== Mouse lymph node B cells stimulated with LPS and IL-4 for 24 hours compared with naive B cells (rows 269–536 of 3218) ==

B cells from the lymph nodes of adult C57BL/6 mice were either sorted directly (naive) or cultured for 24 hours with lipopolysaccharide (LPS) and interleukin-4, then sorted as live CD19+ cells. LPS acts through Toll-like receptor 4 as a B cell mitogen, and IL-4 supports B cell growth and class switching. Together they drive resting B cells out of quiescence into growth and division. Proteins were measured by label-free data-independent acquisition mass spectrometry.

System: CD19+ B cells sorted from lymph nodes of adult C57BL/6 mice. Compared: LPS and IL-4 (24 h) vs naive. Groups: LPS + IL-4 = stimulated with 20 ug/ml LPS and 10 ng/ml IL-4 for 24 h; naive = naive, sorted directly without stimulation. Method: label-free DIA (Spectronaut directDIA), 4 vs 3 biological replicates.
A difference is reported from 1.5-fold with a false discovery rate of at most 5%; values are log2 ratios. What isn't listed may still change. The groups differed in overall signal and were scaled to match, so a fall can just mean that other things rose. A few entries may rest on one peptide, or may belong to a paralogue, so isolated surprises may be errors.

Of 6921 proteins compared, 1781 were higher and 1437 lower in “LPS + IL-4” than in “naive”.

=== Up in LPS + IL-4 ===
- Zwint Outer kinetochore KNL1 complex subunit ZWINT [+3.0, 4/4 agree]
- Junb Transcription factor JunB [+3.0, 4/4 agree]
- Dus1l tRNA-dihydrouridine(16/17) synthase [NAD(P)(+)]-like [+3.0, 4/4 agree]
- Tnfrsf13b Tumor necrosis factor receptor superfamily member 13B [+3.0, 4/4 agree]
- Marcks Myristoylated alanine-rich C-kinase substrate [+3.0, 4/4 agree]
- Il4i1 L-amino-acid oxidase [+2.9, 4/4 agree]
- Srfbp1 Serum response factor-binding protein 1 [+2.9, 4/4 agree]
- Yipf6 Protein YIPF6 [+2.9, 4/4 agree]
- Q3TEI4 Uncharacterized protein C15orf39 homolog [+2.9, 4/4 agree]
- Myh8 Myosin-8 [+2.9, 2/2 agree]
- Rrp1b Ribosomal RNA processing protein 1 homolog B [+2.9, 4/4 agree]
- Irf1 Interferon regulatory factor 1 [+2.9, 4/4 agree]
- Ncapd2 Condensin complex subunit 1 [+2.9, 4/4 agree]
- Trip13 Pachytene checkpoint protein 2 homolog [+2.9, 4/4 agree]
- Dut Deoxyuridine 5'-triphosphate nucleotidohydrolase [+2.9, 4/4 agree]
- Nsd2 Histone-lysine N-methyltransferase NSD2 [+2.9, 4/4 agree]
- Il10rb Interleukin-10 receptor subunit beta [+2.8, 4/4 agree]
- Fbxo42 F-box only protein 42 [+2.8, 4/4 agree]
- Heatr3 HEAT repeat-containing protein 3 [+2.8, 4/4 agree]
- Pigq Phosphatidylinositol N-acetylglucosaminyltransferase subunit Q [+2.8, 4/4 agree]
- Npat Protein NPAT [+2.8, 4/4 agree]
- Trafd1 TRAF-type zinc finger domain-containing protein 1 [+2.8, 4/4 agree]
- Fdps Farnesyl pyrophosphate synthase [+2.8, 4/4 agree]
- Tti2 TELO2-interacting protein 2 [+2.8, 4/4 agree]
- Pank3 Pantothenate kinase 3 [+2.8, 4/4 agree]
- Taf1c TATA box-binding protein-associated factor RNA polymerase I subunit C [+2.8, 4/4 agree]
- Bst2 Bone marrow stromal antigen 2 [+2.8, 4/4 agree]
- Prmt7 Protein arginine N-methyltransferase 7 [+2.8, 4/4 agree]
- Oasl1 2'-5'-oligoadenylate synthase-like protein 1 [+2.8, 4/4 agree]
- Tubal3 Tubulin alpha chain-like 3 [+2.8, 3/3 agree]
- Traf1 TNF receptor-associated factor 1 [+2.8, 4/4 agree]
- Tysnd1 Peroxisomal leader peptide-processing protease [+2.8, 4/4 agree]
- Ifit1 Antiviral innate immune response effector IFIT1 [+2.8, 4/4 agree]
- Dohh Deoxyhypusine hydroxylase [+2.8, 4/4 agree]
- Slfn2 Schlafen family member 2 [+2.8, 4/4 agree]
- Ltv1 Protein LTV1 homolog [+2.8, 4/4 agree]
- Ncapg E9Non-SMC condensin I complex, subunit G [+2.7, 4/4 agree]
- Slc6a6 Sodium- and chloride-dependent taurine transporter [+2.7, 4/4 agree]
- Zeb2 Zinc finger E-box-binding homeobox 2 [+2.7, 4/4 agree]
- Qsox2 Sulfhydryl oxidase 2 [+2.7, 4/4 agree]
- Ncapd3 Condensin-2 complex subunit D3 [+2.7, 4/4 agree]
- Naf1 H/ACA ribonucleoprotein complex non-core subunit NAF1 [+2.7, 4/4 agree]
- Ung Uracil-DNA glycosylase [+2.7, 4/4 agree]
- Swi5 DNA repair protein SWI5 homolog [+2.7, 4/4 agree]
- Nf1 Neurofibromin [+2.7, 3/3 agree]
- Mki67 Proliferation marker protein Ki-67 [+2.7, 4/4 agree]
- Cdk4 Cyclin-dependent kinase 4 [+2.7, 4/4 agree]
- Tsr3 18S rRNA aminocarboxypropyltransferase [+2.7, 4/4 agree]
- Tgoln1 Trans-Golgi network integral membrane protein 1 [+2.7, 4/4 agree]
- Glrx2 Glutaredoxin-2, mitochondrial [+2.7, 4/4 agree]
- Lgals3bp Galectin-3-binding protein [+2.7, 4/4 agree]
- Sil1 Nucleotide exchange factor SIL1 [+2.7, 4/4 agree]
- Isg15 Ubiquitin-like protein ISG15 [+2.7, 4/4 agree]
- Mvd Diphosphomevalonate decarboxylase [+2.7, 4/4 agree]
- Cd44 CD44 antigen [+2.7, 4/4 agree]
- Gid4 Glucose-induced degradation protein 4 homolog [+2.6, 4/4 agree]
- Stard4 StAR-related lipid transfer protein 4 [+2.6, 4/4 agree]
- Tgtp2/Tgtp1 T-cell-specific guanine nucleotide triphosphate-binding protein 2 [+2.6, 4/4 agree]
- Slamf7 SLAM family member 7 [+2.6, 4/4 agree]
- Aebp2 Zinc finger protein AEBP2 [+2.6, 4/4 agree]
- Nup205 B9Nucleoporin 205 [+2.6, 4/4 agree]
- Slc3a2 Amino acid transporter heavy chain SLC3A2 [+2.6, 4/4 agree]
- Oas3 2'-5'-oligoadenylate synthase 3 [+2.6, 4/4 agree]
- Traf3 TNF receptor-associated factor 3 [+2.6, 4/4 agree]
- Rc3h1 Roquin-1 [+2.6, 4/4 agree]
- Lats1 Serine/threonine-protein kinase LATS1 [+2.5, 4/4 agree]
- Usp33 Ubiquitin carboxyl-terminal hydrolase 33 [+2.5, 4/4 agree]
- Ftsj3 pre-rRNA 2'-O-ribose RNA methyltransferase FTSJ3 [+2.5, 4/4 agree]
- Ybx3 Y-box-binding protein 3 [+2.5, 4/4 agree]
- Prag1 Inactive tyrosine-protein kinase PRAG1 [+2.5, 4/4 agree]
- Atxn7l3 Ataxin-7-like protein 3 [+2.5, 4/4 agree]
- Ddx54 ATP-dependent RNA helicase DDX54 [+2.5, 4/4 agree]
- Mettl6 tRNA N(3)-cytidine methyltransferase METTL6 [+2.5, 4/4 agree]
- Tlr7 Toll-like receptor 7 [+2.5, 4/4 agree]
- Mrm3 rRNA methyltransferase 3, mitochondrial [+2.5, 4/4 agree]
- Rpl18 Large ribosomal subunit protein eL18 [+2.5, 4/4 agree]
- Slfn8 Schlafen family member 8 [+2.5, 4/4 agree]
- Ralgapa2 Ral GTPase-activating protein subunit alpha-2 [+2.5, 4/4 agree]
- Tmc8 Transmembrane channel-like protein 8 [+2.5, 4/4 agree]
- Tarbp1 tRNA (guanosine(18)-2'-O)-methyltransferase TARBP1 [+2.5, 4/4 agree]
- Rtp4 Receptor-transporting protein 4 [+2.5, 4/4 agree]
- Gmnn Geminin [+2.5, 4/4 agree]
- Dhrsx Polyprenol dehydrogenase [+2.5, 4/4 agree]
- Usp36 Ubiquitin carboxyl-terminal hydrolase 36 [+2.5, 4/4 agree]
- Itgav Integrin alpha-V [+2.5, 4/4 agree]
- Xylt1 Xylosyltransferase 1 [+2.5, 4/4 agree]
- Setd5 Histone-lysine N-methyltransferase SETD5 [+2.4, 4/4 agree]
- Mtrr Methionine synthase reductase [+2.4, 4/4 agree]
- Grn Progranulin [+2.4, 4/4 agree]
- Itga6 Integrin alpha-6 [+2.4, 4/4 agree]
- Idi1 Isopentenyl-diphosphate Delta-isomerase 1 [+2.4, 4/4 agree]
- Psat1 Phosphoserine aminotransferase [+2.4, 4/4 agree]
- Klhdc4 Kelch domain-containing protein 4 [+2.4, 4/4 agree]
- Gna15 Guanine nucleotide-binding protein subunit alpha-15 [+2.4, 4/4 agree]
- Dhx33 ATP-dependent RNA helicase DHX33 [+2.4, 4/4 agree]
- Pisd Phosphatidylserine decarboxylase proenzyme, mitochondrial [+2.4, 4/4 agree]
- Tdg G/T mismatch-specific thymine DNA glycosylase [+2.4, 4/4 agree]
- Etv6 Transcription factor ETV6 [+2.4, 4/4 agree]
- Acbd6 Acyl-CoA-binding domain-containing protein 6 [+2.4, 4/4 agree]
- Noc3l Nucleolar complex protein 3 homolog [+2.4, 4/4 agree]
- Faap100 Fanconi anemia core complex-associated protein 100 [+2.4, 4/4 agree]

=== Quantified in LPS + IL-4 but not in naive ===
- Il2ra Interleukin-2 receptor subunit alpha [4/4 replicates]
- Cmtr2 Cap-specific mRNA (nucleoside-2'-O-)-methyltransferase 2 [4/4 replicates]
- Dnajc15 DnaJ homolog subfamily C member 15 [4/4 replicates]
- Kif15 Kinesin-like protein KIF15 [4/4 replicates]
- Kif4 Chromosome-associated kinesin KIF4 [4/4 replicates]
- Kif22 Kinesin-like protein KIF22 [4/4 replicates]
- Slc25a33 Solute carrier family 25 member 33 [4/4 replicates]
- Clspn Claspin [4/4 replicates]
- Sema7a Semaphorin-7A [4/4 replicates]
- Lcmt2 tRNA wybutosine-synthesizing protein 4 [4/4 replicates]
- Utp14b U3 small nucleolar RNA-associated protein 14 homolog B [4/4 replicates]
- Mybl2 Myb-related protein B [4/4 replicates]
- Gins1 DNA replication complex GINS protein PSF1 [4/4 replicates]
- Gins3 DNA replication complex GINS protein PSF3 [4/4 replicates]
- Dtl Denticleless protein homolog [4/4 replicates]
- Tfb2m Dimethyladenosine transferase 2, mitochondrial [4/4 replicates]
- Mtbp Mdm2-binding protein [4/4 replicates]
- Tk1 Thymidine kinase, cytosolic [4/4 replicates]
- Rab20 Ras-related protein Rab-20 [4/4 replicates]
- Il12rb1 Interleukin-12 receptor subunit beta-1 [4/4 replicates]
- Ift25 Intraflagellar transport protein 25 homolog [4/4 replicates]
- Zwilch Protein zwilch homolog [4/4 replicates]
- Immp2l Mitochondrial inner membrane protease subunit 2 [4/4 replicates]
- Tpx2 Targeting protein for Xklp2 [4/4 replicates]
- Tusc2 Tumor suppressor candidate 2 [4/4 replicates]
- Mettl5 rRNA N(6)-adenosine-methyltransferase METTL5 [4/4 replicates]
- Pbk Lymphokine-activated killer T-cell-originated protein kinase [4/4 replicates]
- Wee1 Wee1-like protein kinase [4/4 replicates]
- Twnk Twinkle mtDNA helicase [4/4 replicates]
- Heg1 Protein HEG homolog 1 [4/4 replicates]
- Selplg P-selectin glycoprotein ligand 1 [4/4 replicates]
- Sumf1 Formylglycine-generating enzyme [4/4 replicates]
- Cish Cytokine-inducible SH2-containing protein [4/4 replicates]
- Kif20a Kinesin-like protein KIF20A [4/4 replicates]
- Litaf Lipopolysaccharide-induced tumor necrosis factor-alpha factor homolog [4/4 replicates]
- Ncaph2 Condensin-2 complex subunit H2 [4/4 replicates]
- Spdl1 Protein Spindly [4/4 replicates]
- Cox11 Cytochrome c oxidase assembly protein COX11, mitochondrial [4/4 replicates]
- Ikbke Inhibitor of nuclear factor kappa-B kinase subunit epsilon [4/4 replicates]
- Dnph1 5-hydroxymethyl-dUMP N-hydrolase [4/4 replicates]
- Lrrc58 Leucine-rich repeat-containing protein 58 [4/4 replicates]
- Lamc1 Laminin subunit gamma-1 [4/4 replicates]
- Topors E3 ubiquitin-protein ligase Topors [4/4 replicates]
- Polr3g DNA-directed RNA polymerase III subunit RPC7 [4/4 replicates]
- Ccne1 G1/S-specific cyclin-E1 [4/4 replicates]
- Sipa1l3 Signal-induced proliferation-associated 1-like protein 3 [4/4 replicates]
- Cdca8 Borealin [4/4 replicates]
- Dhrs13 Dehydrogenase/reductase SDR family member 13 [4/4 replicates]
- Ndc80 Kinetochore protein NDC80 homolog [4/4 replicates]
- Sh2b2 SH2B adapter protein 2 [4/4 replicates]
- Cep85 Centrosomal protein of 85 kDa [4/4 replicates]
- Oas2 2'-5'-oligoadenylate synthase 2 [4/4 replicates]
- Kctd5 BTB/POZ domain-containing protein KCTD5 [4/4 replicates]
- Mib1 E3 ubiquitin-protein ligase MIB1 [4/4 replicates]
- Ift27 Intraflagellar transport protein 27 homolog [4/4 replicates]
- Larp1b F6U5La ribonucleoprotein 1B [4/4 replicates]
- Il4 Interleukin-4 [4/4 replicates]
- Ext2 Exostosin-2 [4/4 replicates]
- Brca1 Breast cancer type 1 susceptibility protein homolog [4/4 replicates]
- Cdca5 Sororin [4/4 replicates]
- Psmc3ip Homologous-pairing protein 2 homolog [4/4 replicates]
- Mrpl35 Large ribosomal subunit protein bL35m [4/4 replicates]
- Pprc1 Peroxisome proliferator-activated receptor gamma coactivator-related protein 1 [4/4 replicates]
- Ccnd2 G1/S-specific cyclin-D2 [4/4 replicates]
- Cdc6 Cell division control protein 6 homolog [4/4 replicates]

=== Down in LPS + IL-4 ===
- Rnase6 Ribonuclease K6 [-2.1, 4/4 agree]
- Klhl36 Kelch-like protein 36 [-2.1, 4/4 agree]
- Cep250 Centrosome-associated protein CEP250 [-2.1, 4/4 agree]
- Pdcd4 Programmed cell death protein 4 [-2.1, 4/4 agree]
- Tmem71 Transmembrane protein 71 [-2.1, 3/3 agree]
- Fcmr Immunoglobulin mu Fc receptor [-2.1, 4/4 agree]
- Itgb7 Integrin beta-7 [-2.1, 4/4 agree]
- Ahdc1 Transcription factor Gibbin [-2.1, 4/4 agree]
- Hectd3 E3 ubiquitin-protein ligase HECTD3 [-2.1, 4/4 agree]
- Nudt18 8-oxo-dGDP phosphatase NUDT18 [-2.1, 4/4 agree]
- Dolpp1 Dolichyldiphosphatase 1 [-2.1, 4/4 agree]
- Nfkbie NF-kappa-B inhibitor epsilon [-2.1, 4/4 agree]
- Serpinf1 Pigment epithelium-derived factor [-2.1, 3/3 agree]
- Abcd4 Lysosomal cobalamin transporter ABCD4 [-2.1, 3/3 agree]
- Rin3 Ras and Rab interactor 3 [-2.1, 4/4 agree]
- Sos1 Son of sevenless homolog 1 [-2.1, 4/4 agree]
- Sord Sorbitol dehydrogenase [-2.1, 4/4 agree]
- Pcp4 Calmodulin regulator protein PCP4 [-2.1, 3/3 agree]
- Syne2 Nesprin-2 [-2.0, 4/4 agree]
- Slc25a45 Solute carrier family 25 member 45 [-2.0, 4/4 agree]
- Neil1 Endonuclease 8-like 1 [-2.0, 4/4 agree]
- Cep120 Centrosomal protein of 120 kDa [-2.0, 4/4 agree]
- Nfkbia NF-kappa-B inhibitor alpha [-2.0, 4/4 agree]
- Dpy30 Protein dpy-30 homolog [-2.0, 2/2 agree]
- Abcg3 ATP-binding cassette sub-family G member 3 [-2.0, 4/4 agree]
- Kyat1 Kynurenine--oxoglutarate transaminase 1 [-2.0, 4/4 agree]
- Tmem163 Transmembrane protein 163 [-2.0, 4/4 agree]
- Zc3h12a Endoribonuclease ZC3H12A [-2.0, 4/4 agree]
- Mpv17 Mitochondrial inner membrane protein Mpv17 [-2.0, 4/4 agree]
- Cep162 Centrosomal protein of 162 kDa [-2.0, 3/3 agree]
- Lysmd3 LysM and putative peptidoglycan-binding domain-containing protein 3 [-2.0, 2/2 agree]
- Prr5 Proline-rich protein 5 [-2.0, 4/4 agree]
- Myl11 Myosin regulatory light chain 11 [-2.0, 2/2 agree]
- Elmo2 Engulfment and cell motility protein 2 [-2.0, 4/4 agree]
- Gpat3 Glycerol-3-phosphate acyltransferase 3 [-2.0, 4/4 agree]
- Hck Tyrosine-protein kinase HCK [-1.9, 4/4 agree]
- Rgl2 Ral guanine nucleotide dissociation stimulator-like 2 [-1.9, 4/4 agree]
- Spp2 Secreted phosphoprotein 24 [-1.9, 2/2 agree]
- Tmub1 Transmembrane and ubiquitin-like domain-containing protein 1 [-1.9, 4/4 agree]
- Otud1 OTU domain-containing protein 1 [-1.9, 4/4 agree]
- Coq8a Atypical kinase COQ8A, mitochondrial [-1.9, 4/4 agree]
- Tmem258 Dolichyl-diphosphooligosaccharide--protein glycosyltransferase subunit TMEM258 [-1.9, 4/4 agree]
- P01806 Ig heavy chain V region 441 [-1.9, 2/2 agree]
- Ahsg Alpha-2-HS-glycoprotein [-1.9, 4/4 agree]
- Tmem143 Transmembrane protein 143 [-1.9, 4/4 agree]
- Tecpr1 Tectonin beta-propeller repeat-containing protein 1 [-1.9, 4/4 agree]
- Tnk2 Activated CDC42 kinase 1 [-1.9, 4/4 agree]
- Cpm Carboxypeptidase M [-1.9, 4/4 agree]
- Parpbp PCNA-interacting partner [-1.9, 2/2 agree]
- Jakmip1 Janus kinase and microtubule-interacting protein 1 [-1.9, 4/4 agree]
- Fcrla Fc receptor-like A [-1.9, 4/4 agree]
- Tle5 TLE family member 5 [-1.9, 2/2 agree]
- Atox1 Copper transport protein ATOX1 [-1.9, 4/4 agree]
- Prr12 Proline-rich protein 12 [-1.9, 4/4 agree]
- Klhl14 Kelch-like protein 14 [-1.9, 4/4 agree]
- Phf1 PHD finger protein 1 [-1.9, 4/4 agree]
- Ccsap Centriole, cilia and spindle-associated protein [-1.9, 4/4 agree]
- Hsd11b1 11-beta-hydroxysteroid dehydrogenase 1 [-1.9, 4/4 agree]
- Rpe Ribulose-phosphate 3-epimerase [-1.9, 4/4 agree]
- Tec Tyrosine-protein kinase Tec [-1.8, 4/4 agree]
- Mus81 Structure-specific endonuclease subunit MUS81 [-1.8, 3/3 agree]
- Uvssa UV-stimulated scaffold protein A [-1.8, 4/4 agree]
- Ampd3 AMP deaminase 3 [-1.8, 4/4 agree]
- Cfap97 Cilia- and flagella-associated protein 97 [-1.8, 3/3 agree]
- Atp6v1f V-type proton ATPase subunit F [-1.8, 4/4 agree]
- Hdac7 Histone deacetylase 7 [-1.8, 4/4 agree]
- Ctsd Cathepsin D [-1.8, 4/4 agree]
- Rufy2 RUN and FYVE domain-containing protein 2 [-1.8, 3/3 agree]
- Dap Death-associated protein 1 [-1.8, 4/4 agree]
- Cr2 Complement receptor type 2 [-1.8, 4/4 agree]
- Tf Serotransferrin [-1.8, 4/4 agree]
- Emsy BRCA2-interacting transcriptional repressor EMSY [-1.8, 4/4 agree]
- Tgfbrap1 Transforming growth factor-beta receptor-associated protein 1 [-1.8, 4/4 agree]
- Pgls 6-phosphogluconolactonase [-1.8, 4/4 agree]
- Tpmt Thiopurine S-methyltransferase [-1.8, 4/4 agree]
- Sf3b5 Splicing factor 3B subunit 5 [-1.8, 4/4 agree]
- Fgd3 FYVE, RhoGEF and PH domain-containing protein 3 [-1.8, 4/4 agree]
- Szt2 KICSTOR complex protein SZT2 [-1.8, 4/4 agree]
- Lpcat2 Lysophosphatidylcholine acyltransferase 2 [-1.8, 4/4 agree]
- Siglec10 Sialic acid-binding Ig-like lectin 10 [-1.8, 4/4 agree]
- Ndufb8 NADH dehydrogenase [ubiquinone] 1 beta subcomplex subunit 8, mitochondrial [-1.8, 4/4 agree]
- Cerk Ceramide kinase [-1.8, 3/3 agree]
- Ptgr1 Prostaglandin reductase 1 [-1.8, 4/4 agree]
- Kif3b Kinesin-like protein KIF3B [-1.8, 4/4 agree]
- Mettl26 Methyltransferase-like 26 [-1.8, 4/4 agree]
- Actr8 Actin-related protein 8 [-1.8, 4/4 agree]
- Paxx Protein PAXX [-1.8, 4/4 agree]
- C4b Complement C4-B [-1.8, 4/4 agree]
- Ttc38 Tetratricopeptide repeat protein 38 [-1.8, 4/4 agree]
- H1-6 Histone H1t [-1.8, 4/4 agree]
- Serpind1 Heparin cofactor 2 [-1.8, 4/4 agree]
- Myl4 Myosin light chain 4 [-1.8, 4/4 agree]
- Atp6v0c V-type proton ATPase 16 kDa proteolipid subunit c [-1.8, 4/4 agree]
- Itih4 Inter alpha-trypsin inhibitor, heavy chain 4 [-1.7, 4/4 agree]
- Sdhd Succinate dehydrogenase [ubiquinone] cytochrome b small subunit, mitochondrial [-1.7, 4/4 agree]
- Pip4p2 Type 2 phosphatidylinositol 4,5-bisphosphate 4-phosphatase [-1.7, 3/3 agree]
- Hgs Hepatocyte growth factor-regulated tyrosine kinase substrate [-1.7, 4/4 agree]
- Slc39a8 Metal cation symporter ZIP8 [-1.7, 4/4 agree]
- Zfp41 Zinc finger protein 41 [-1.7, 4/4 agree]
- Fcsk L-fucose kinase [-1.7, 4/4 agree]
- Sh3bgrl Adapter Sh3bgrl [-1.7, 4/4 agree]
- Rgs14 Regulator of G-protein signaling 14 [-1.7, 4/4 agree]